== Protein changes in chicken DF-1 fibroblasts treated with chicken type I interferon for 6 hours ==

Chicken DF-1 fibroblasts were exposed to recombinant chicken type I interferon (IFN-alpha) for 6 hours and compared with mock-treated cells using triple SILAC labelling. Type I interferon signals through its receptor and the JAK-STAT pathway to switch on hundreds of interferon-stimulated genes (ISGs) whose products restrict virus replication.

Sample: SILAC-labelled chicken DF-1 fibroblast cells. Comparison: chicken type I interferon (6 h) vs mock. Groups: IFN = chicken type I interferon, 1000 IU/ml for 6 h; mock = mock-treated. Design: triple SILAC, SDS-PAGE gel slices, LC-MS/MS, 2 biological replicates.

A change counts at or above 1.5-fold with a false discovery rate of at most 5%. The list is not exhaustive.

Of 2747 proteins tested, 35 were higher and 7 lower in “IFN” than in “mock”.

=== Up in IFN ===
NP_001384376.1 (59 kDa 2-5-oligoadenylate synthase-like protein): 1300-fold, 2/2 agree, q=6e-06; NP_001307351.1 (interferon-induced protein with tetratricopeptide repeats 5): 47-fold, 2/2 agree, q=3e-06; XP_015140431.3 (UMP-CMP kinase 2, mitochondrial): 34-fold, 2/2 agree, q=3e-06; XP_015132092.3 (probable E3 ubiquitin-protein ligase HERC3 isoform X2): 24-fold, 2/2 agree, q=6e-06; XP_416398.4 (ubl carboxyl-terminal hydrolase 18 isoform X2): 9.6-fold, 2/2 agree, q=2e-05; XP_015155599.2 (liprin-alpha-2): 9.5-fold, 2/2 agree, q=2e-05; XP_040562265.1 (interferon-induced GTP-binding protein Mx isoform X3): 9.2-fold, 2/2 agree, q=0.0001; XP_417438.3 (helicase with zinc finger domain 2): 5.7-fold, 2/2 agree, q=0.0003; XP_015139098.2 (interferon-induced, double-stranded RNA-activated protein kinase isoform X2): 5.7-fold, 2/2 agree, q=0.0001; XP_015152165.2 (NFX1-type zinc finger-containing protein 1 isoform X1): 4.6-fold, 2/2 agree, q=0.0002; NP_001336987.2 (interferon induced transmembrane protein 2): 4-fold, 2/2 agree, q=0.0003.
XP_046799886.1 (protein mono-ADP-ribosyltransferase PARP14): 3.9-fold, 2/2 agree, q=0.0003; XP_419486.3 (cap-specific mRNA (nucleoside-2-O-)-methyltransferase 1): 3.6-fold, 2/2 agree, q=0.0006; IRF3 (Interferon regulatory factor 3): 3.4-fold, 2/2 agree, q=0.0006; XP_046755054.1 (protein PML): 3.3-fold, 2/2 agree, q=0.001; XP_015145440.2 (protein mono-ADP-ribosyltransferase PARP9 isoform X2): 3.1-fold, 2/2 agree, q=0.0008; NP_001012932.1 (signal transducer and activator of transcription 1-alpha/beta): 2.8-fold, 2/2 agree, q=0.001; XP_015133438.2 (structural maintenance of chromosomes flexible hinge domain-containing protein 1 isoform X2): 2.7-fold, 2/2 agree, q=0.002; MOV10 (Putative helicase MOV-10): 2.6-fold, 2/2 agree, q=0.002; XP_015148387.3 (guanylate-binding protein 4 isoform X1): 2.5-fold, 2/2 agree, q=0.002; XP_040554761.1 (RNA-binding motif protein, X chromosome isoform X4): 2.4-fold, 2/2 agree, q=0.009; XP_025006725.2 (zinc finger CCCH-type antiviral protein 1 isoform X9): 2.3-fold, 2/2 agree, q=0.005.
XP_046799888.1 (N-myc-interactor isoform X1): 2.2-fold, 2/2 agree, q=0.005; NP_001384221.1 (Major histocompatibility complex class I antigen BF2 isoform 2 precursor): 2.2-fold, 2/2 agree, q=0.01; NP_001336990.1 (interferon-induced transmembrane protein 3): 2.2-fold, 2/2 agree, q=0.007; XP_417710.4 (guanylate-binding protein 1): 2.2-fold, 2/2 agree, q=0.006; NT5C3B (7-methylguanosine phosphate-specific 5'-nucleotidase): 2.1-fold, 2/2 agree, q=0.007; XP_418132.1 (interferon-induced 35 kDa protein): 2.1-fold, 2/2 agree, q=0.009; NP_001383551.1 (collagen alpha-1(I) chain precursor): 2-fold, 2/2 agree, q=0.01; CASP7 (Caspase-7): 2-fold, 2/2 agree, q=0.05; XP_416342.2 (protein mono-ADP-ribosyltransferase PARP12): 2-fold, 2/2 agree, q=0.02; COL6A2 (Collagen alpha-2(VI) chain): 1.9-fold, 2/2 agree, q=0.02; XP_418115.5 (calcium-binding and coiled-coil domain-containing protein 2): 1.9-fold, 2/2 agree, q=0.02.
NP_001006293.2 (probable ATP-dependent RNA helicase DDX27): 1.8-fold, 2/2 agree, q=0.02; XP_001231545.2 (ribonucleoside-diphosphate reductase subunit M2): 1.7-fold, 2/2 agree, q=0.05.

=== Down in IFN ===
XP_015149188.3 (grpE protein homolog 2, mitochondrial): 9.4-fold, 2/2 agree, q=2e-05; XP_046756273.1 (drebrin isoform X4): 2.3-fold, 2/2 agree, q=0.02; ACTN1 (Alpha-actinin-1): 2-fold, 2/2 agree, q=0.01; NP_001382966.1 (alpha-actinin-4): 1.8-fold, 2/2 agree, q=0.02; NP_001006297.2 (replication termination factor 2 isoform 1): 1.7-fold, 2/2 agree, q=0.03; XP_046756032.1 (mitochondrial carnitine/acylcarnitine carrier protein isoform X2): 1.7-fold, 2/2 agree, q=0.04; XP_015134704.2 (pyruvate dehydrogenase phosphatase regulatory subunit, mitochondrial): 1.6-fold, 2/2 agree, q=0.05.

The increased proteins are largely classic interferon-stimulated gene products, including OASL, IFIT5, CMPK2 (UMP-CMP kinase 2), HERC3, USP18, Mx, HELZ2, the dsRNA-activated kinase PKR, IFITM2 and IFITM3, PARP9 and PARP14, STAT1, GBPs and MHC class I BF2. The very large fold for OASL reflects a protein that is barely detectable before stimulation. A few proteins decrease, most prominently the mitochondrial GrpE homolog 2.